== Mus musculus Dpf3 (Zinc finger protein DPF3) ==

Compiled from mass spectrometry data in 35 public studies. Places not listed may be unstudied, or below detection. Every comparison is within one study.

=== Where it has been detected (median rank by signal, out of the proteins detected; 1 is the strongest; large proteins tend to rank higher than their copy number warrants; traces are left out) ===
- neural retina	rank 1900 of 6200 (2 studies, 1700 to 2100)
- MH22a cells	rank 2300 of 6300 (1 study)
- retina	rank 2100 of 4600 (8 studies, middle half 1800 to 2300)
- ovary	rank 3000 of 7900 (1 study)
- cerebellum	rank 3200 of 6600 (5 studies, 3100 to 3400)
- spinal cord stem cell cultures	rank 3400 of 7700 (1 study)
- dentate gyrus granule cell layer	rank 2500 of 3700 (1 study)
- cortical neurons	rank 3100 of 6000 (1 study)
- neural stem cells	rank 2700 of 4000 (1 study)
- spinal cord neural stem cells	rank 3200 of 5400 (1 study)
- MIN6 cells	rank 4000 of 8300 (1 study)
- astrocytes	rank 4000 of 6200 (1 study)
- hippocampal neurons	rank 4500 of 8000 (1 study)
- glomerulus	rank 4400 of 7400 (2 studies, 3700 to 5100)
- cardiac outflow tract	rank 4200 of 6200 (1 study)
- kidney	rank 4600 of 6800 (1 study)

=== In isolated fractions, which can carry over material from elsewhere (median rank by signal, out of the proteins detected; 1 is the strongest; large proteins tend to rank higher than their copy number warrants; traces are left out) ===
- retina outer nuclear layer, outer nuclear layer	rank 850 of 3200 (1 study)

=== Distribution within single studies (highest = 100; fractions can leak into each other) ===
- cerebellum 100, hippocampus 27
- cerebellum 100, olfactory bulb 23, septum 19, hippocampus 18, down to striatum 9

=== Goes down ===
- postnatal day 10 vs day 5, in oocytes isolated from mouse ovaries: quantified only in P5 (n=6)
- beta-cell Vps41 knockout vs floxed control, in pancreatic islets of female mice: 2.3x (n=3)
- 24 h 2D culture of primary hepatocytes vs whole liver, in primary hepatocytes isolated from liver of adult male C57BL/6NTac mice and 2D-cultured vs liver of adult male C57BL/6NTac mice: quantified only in Liver (n=8)
- rd10 retinal degeneration vs wild type, both dark-reared, in retina of dark-reared C57BL/6J mice at about postnatal day 37: 1.5x (n=4)
- 4 weeks vs 1 week of age, in spleen of C57BL/6J mice: 1.9x (n=10)

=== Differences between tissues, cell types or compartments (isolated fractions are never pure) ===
- cerebellum vs frontal cortex, in Mus musculus: 17x higher (n=8)
- kidney vs liver, ZT4, in Mus musculus nuclear extract: 1.9x lower (n=3)
- outer nuclear layer vs photoreceptor segments, in control mice, in Mus musculus: 18x higher (n=6)